Candida albicans SSR1 (Covalently-linked cell wall protein 14) [Q5AFN8]

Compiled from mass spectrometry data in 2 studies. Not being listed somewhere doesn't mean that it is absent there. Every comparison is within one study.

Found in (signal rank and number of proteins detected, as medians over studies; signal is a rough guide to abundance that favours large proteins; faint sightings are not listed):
cultured cells [#1700 of 4300 (1 study)]
bone marrow-derived macrophages (Mus musculus with Candida albicans) [#4100 of 9300 (1 study)]

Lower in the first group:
Candida albicans cells | 60 min copper stress vs before copper, wild type | 1.5x (n=2)